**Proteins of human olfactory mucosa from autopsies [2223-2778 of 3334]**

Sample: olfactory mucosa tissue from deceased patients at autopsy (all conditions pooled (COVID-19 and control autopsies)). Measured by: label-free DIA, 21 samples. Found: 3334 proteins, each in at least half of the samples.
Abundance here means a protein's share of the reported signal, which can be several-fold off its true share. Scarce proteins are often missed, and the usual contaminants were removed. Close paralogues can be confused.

gene name	amount (ppm)
PIP5K1C/PIP5K1A	20
DBT	20
DERA	20
EEFSEC	20
ERC1	20
CXADR	20
TRIM21	20
ALYREF	20
GALNT1	20
RBP4	20
RABL6	20
SLC35F6	20
TNXB	20
ILVBL	20
SART1	20
EIF2AK2	20
SLC29A1	20
EPB41L1	20
PTER	20
ATP6V1C1	20
ELMOD2	20
U2SURP	20
DTD1	20
MRPL22	20
NSFL1C	20
ATP2C1	20
ECM1	20
CYBA	20
IST1	20
GNL1	20
PBXIP1	20
LCLAT1	20
SARNP	20
WDR5	20
CUL1	20
DNAJA4	20
TPD52	20
CD276	20
PPM1A	20
RBKS	19
CASP1	19
EXOC4	19
TRAPPC3	19
ANO10	19
RPIA	19
PPM1B	19
IGKV1-17	19
SAFB2	19
PPM1H	19
KIAA1217	19
SYNM	19
HSDL2	19
ECE1	19
PLA2G4A	19
CRABP2	19
SLTM	19
STAT2	19
CTSH	19
BROX	19
RBM47	19
MARCHF5	19
GNPDA2	19
TRIP10	19
L3HYPDH	19
WDR11	19
SRRM1	19
ATP6V1D	19
SMARCC2	19
TSPAN9	19
PSAP	19
XPOT	19
PRPSAP1	19
INF2	19
GDA	19
RPS6KA3	19
MPP1	19
LAMA1	19
CELF1	19
LUC7L3	18
MANF	18
UCHL3	18
ALDH1A3	18
OLFM1	18
USP39	18
NADK2	18
SNF8	18
RTCA	18
OGFR	18
EDC4	18
TBCD	18
EXOC1	18
GOLGB1	18
NRM	18
AFDN	18
THUMPD1	18
HDHD2	18
NFKB1	18
HNRNPLL	18
COX6C	18
SF1	18
CETN2	18
NCLN	18
APPL2	18
MTA2	18
SLC12A7	18
TMEM192	18
PMVK	18
RALB	18
NDUFB5	18
STK24	18
POLR2H	18
HCLS1	18
PAK2	18
NUDT2	18
DNAJC9	18
MTOR	18
MYO1E	18
LSM6	18
CDKN1B	18
DCTN2	18
RSPH4A	18
SNX17	18
SMAP1	18
IFT25	18
BAG2	18
PTGES2	18
FAM3D	18
FKBP9	18
BCAT2	17
NT5DC1	17
EXOC5	17
GLB1	17
PRRC1	17
IGF2R	17
LMAN2L	17
CRAT	17
ALDH1B1	17
FYCO1	17
RIDA	17
MAIP1	17
SYNGR3	17
UFSP2	17
CAD	17
ABCC4	17
HAAO	17
GBF1	17
RBMS1	17
GYS1	17
GATM	17
PMPCB	17
DTX3L	17
MRPL45	17
ERLEC1	17
SCIN	17
UMPS	17
WBP2	17
CDC42BPB	17
CFAP52	17
GLYR1	17
HSD17B2	17
TRAPPC4	17
SEC24A	17
RABGAP1	17
SQSTM1	17
MYH7	17
STXBP3	17
DNAJB4	17
ARHGAP17	17
ITGA2	17
IPO9	17
SLC14A1	17
CHMP2A	17
C2CD5	16
MAT2B	16
ENAH	16
STK26/STK24	16
XDH	16
LGALS9	16
MICAL1	16
RHOT2	16
SEC24D	16
MT-CYB	16
TMEM70	16
RAD50	16
NDUFB10	16
VAC14	16
ALG9	16
OSBPL8	16
ACTR10	16
RGN	16
PTPRS	16
RFT1	16
COPS6	16
PDCD6	16
DRG1	16
FBXO2	16
EXOC3	16
EML1	16
AGPS	16
CAPRIN1	16
PTK2B	16
COPG2	16
PCBD1	16
PSMD10	16
EIF2B4	16
SUPV3L1	16
IGLV9-49	16
NUP133	16
ARMC10	16
PABPN1	16
SORT1	16
GMFB	16
NOS2	16
ABAT	16
PLEKHO2	16
CARMIL1	16
HPGD	16
CEMIP2	16
LACTB	16
SVIL	16
ABHD16A	16
BACC1	16
ARPC5L	16
TMC4	16
G3BP1	16
SLC27A1	15
STK4/STK3	15
PRSS23	15
ZC3HAV1	15
PPP1R12C	15
KBTBD11	15
ACSF2	15
PSME3	15
SRP54	15
SNCA	15
VSIG4	15
MAPRE1	15
NSUN2	15
AIMP2	15
DNM3	15
THOP1	15
NPEPL1	15
NAA15	15
NUDT4	15
MSR1	15
RAB3GAP2	15
ACAN	15
SFRP1	15
CD58	15
FAM3C	15
SMAP2	15
VAV1	15
AKT1	15
RALGAPB	15
DARS2	15
SELENOP	15
SERPINB8	15
ARFGAP1	15
DCAKD	15
AGO1	15
LMO7	15
STX5	15
MMRN2	15
PRKACB	15
EXOC8	15
GET4	15
DDX60	15
VIT	15
PHYHD1	15
PPP4R3A	15
ECPAS	15
AMDHD2	15
SLC1A4	15
ALOX5	15
TXNRD2	15
SCPEP1	15
SCAMP1	15
SRSF5	15
UBE2O	15
MMP9	15
CTPS1	15
REXO2	15
APOL3	15
TBC1D9B	15
ACSL4	15
ACADS	14
PDXDC1	14
TM9SF1	14
RENBP	14
DLG1	14
PDS5A	14
NECTIN2	14
MAPK14	14
IGKV1-27	14
CPOX	14
SLC30A9	14
ENPP6	14
BDH1	14
HCK	14
GAPVD1	14
WDR82	14
SGSH	14
NCBP1	14
SPTLC1	14
MAP1S	14
NCALD	14
PIP4K2C	14
RAI14	14
UBE4A	14
PPP2R5A	14
FHL2	14
CUL4B	14
CYB5R2	14
ATM	14
BTN3A3/BTN3A1	14
RNF213	14
CENPV	14
CASK	14
SKIC8	14
EPM2AIP1	14
LSM3	14
MB	14
ODR4	14
MAGED2	14
PPT1	14
YTHDF2	14
LYAR	14
PARP9	13
USP47	13
JAM2	13
CTBP1	13
MSI2	13
BCAP29	13
PTDSS2	13
DYSF	13
ATL1	13
ITGAM	13
PRKCA	13
UBE2Z	13
DYNLL2	13
VPS35L	13
DUT	13
CUL4A	13
PDLIM4	13
ACOX1	13
EIF1B/EIF1	13
EPS15L1	13
WASHC2A	13
SKIC2	13
STARD10	13
PCNP	13
KLC1	13
SUPT5H	13
ITGB3	13
TCEAL3	13
FRG1	13
CASP3	13
CTNNBL1	13
DHX30	13
EHD3	13
SELENOH	13
SGPL1	13
MAMDC2	13
TRIP6	13
GPR89A/GPR89B	13
CKM	13
PRNP	13
TOMM22	13
PLCB4	13
LACTB2	13
NDUFA7	13
SH3GL1	13
GIMAP7	13
BZW2	13
FKBP15	13
CHDH	13
VPS18	13
LRPAP1	13
MYG1	12
APIP	12
CNBP	12
GAP43	12
AP2S1	12
HDAC1	12
FMNL2	12
TMOD3	12
CLPTM1L	12
NRBP1	12
DGKA	12
MRI1	12
SCRIB	12
PPIL1	12
OSTF1	12
GAK	12
MYO1G	12
G3BP2	12
CSF1R	12
RABGGTA	12
SLC16A3	12
NFS1	12
ASNS	12
LLGL2	12
SETD3	12
ACAP2	12
PDK3	12
CROCC2	12
PARP4	12
LYVE1	12
CSPG4	12
RMDN1	12
VAPB	12
BAG3	12
MLF2	12
STAG2/STAG1	12
RBM12	12
SHFL	12
PRRC2C	12
PTPN23	12
PRTN3	12
RABAC1	12
ZC3H18	12
ALG1	12
PSPH	12
ARHGEF17	12
BRCC3	12
GNAZ	12
TRIM22	12
PPP2R5E	12
VPS51	11
GMFG	11
AGFG1	11
GUCY1B1	11
TXNDC12	11
SUPT6H	11
VPS45	11
RFC2	11
QPRT	11
CRYAB	11
OXR1	11
PLSCR1	11
COPS7A	11
PRB3	11
PNPLA6	11
PPME1	11
FNDC3A	11
MXRA8	11
IGKV1-16	11
ARAP1	11
MMS19	11
HSDL1	11
IDI1	11
CTBP2	11
EPHX2	11
STXBP2	11
TMEM11	11
ACY1	11
AQR	11
RASA1	11
SYNE3	11
TJP3	11
TBL1XR1	11
AIFM2	11
POLR2B	11
DRG2	11
SHTN1	11
RAP1GDS1	11
USP10	11
NLN	11
ATP6V1E1	11
GCA	11
NXN	11
GOLGA3	11
MAP2K2	11
SNX18	11
PSMD9	11
MT-ND1	11
RCN2	11
HEATR1	11
ATOX1	11
ARHGEF12	11
RBM4	11
EXOC2	11
SIGLEC1	11
TIMM44	11
FKBP11	11
ATAD3A	11
CERT1	11
MAN2B1	11
MATN2	11
LTBP4	11
HSPA4L	11
PTPRA	11
SEC14L3	11
QKI	11
OLFM4	11
BPIFB2	11
MPDU1	10
PIP4K2B	10
NUP98	10
TMOD1	10
TGFBR3	10
TBC1D15	10
PI4KA	10
GGT1	10
HSPBP1	10
PRKRA	10
STUB1	10
NDUFB8	10
OARD1	10
CRMP1	10
RCSD1	10
ZNF22	10
SEPTIN5	10
PHPT1	9.9
DUSP23	9.9
PAPSS2	9.9
ATP9A	9.9
DMD	9.9
STRIP1	9.9
PLCG1	9.8
TBXAS1	9.8
VPS36	9.8
PTPN9	9.8
CLSTN1	9.8
EPS8	9.8
PLCD1	9.8
ZFR	9.8
CHD3/CHD4	9.7
LSP1	9.7
EFHD1	9.7
HABP2	9.7
TP53BP1	9.7
PLS1	9.7
COQ9	9.6
SAP18	9.6
CCDC9	9.6
RRM2B	9.6
PSMG1	9.6
HS1BP3	9.6
LDB3	9.6
CD200	9.5
CAMK2G	9.5
ATL2	9.5
DGLUCY	9.5
DPCD	9.5
BOLA2	9.5
SYK	9.5
GIMAP5	9.5
ATRN	9.4
SYNPO	9.4
EGFL7	9.4
TOR1AIP2	9.4
COLGALT1	9.4
ACSS2	9.4
NUDT16	9.4
ARMCX1	9.4